# Rattus norvegicus Tsc1 Hamartin

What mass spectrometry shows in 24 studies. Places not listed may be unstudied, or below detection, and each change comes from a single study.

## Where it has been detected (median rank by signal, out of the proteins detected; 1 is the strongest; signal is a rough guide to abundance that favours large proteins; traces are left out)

• PC12 cells; #1100 of 3900 (1 study)
• neurointermediate lobe of pituitary; #1900 of 7400 (2 studies, 1400 to 2300)
• bone marrow mesenchymal stromal cells; #2200 of 7300 (1 study)
• lateral septum; #1900 of 3800 (1 study)
• liver; #2500 of 5200 (2 studies, 850 to 4100)
• heart; #3100 of 6700 (1 study)
• hippocampus; #3200 of 6800 (4 studies, 2300 to 5100)
• spinal cord; #3300 of 6200 (3 studies, 1600 to 3400)
• brain; #3200 of 5700 (2 studies, 2000 to 4300)
• frontal cortex; #3300 of 5800 (2 studies, 2600 to 4100)
• kidney; #4500 of 7600 (2 studies, 4100 to 4800)
• primitive heart tube; #4300 of 7100 (1 study)
• heart primordium; #4500 of 7200 (1 study)
• INS-1E cells; #5700 of 10000 (1 study)

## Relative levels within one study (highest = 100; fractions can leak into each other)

• fractions of INS-1E cells: cytoplasm 100, whole 32, nucleus 8, membranes 6

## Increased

• 7-day myotubes vs undifferentiated myoblasts, in membrane-enriched fraction of rat L6 myoblast cell line differentiated into myotubes: 1.5-fold (n=3)

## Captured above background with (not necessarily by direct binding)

• wild-type 14-3-3 pull-down vs K49E mutant 14-3-3 pull-down, both with vehicle, in GST-14-3-3 epsilon pull-downs from cortical neuron lysate of embryonic rats: quantified only in WT vehicle (n=3)

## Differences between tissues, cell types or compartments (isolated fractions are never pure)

• cytoplasm vs total lysate, in Rattus norvegicus INS-1E cells: 2.4-fold higher (n=3)

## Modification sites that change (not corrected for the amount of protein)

• S524 phosphorylation (Q9Z136): DNP vs untreated, in differentiated rat L6 myotubes: 2.5-fold higher (n=4)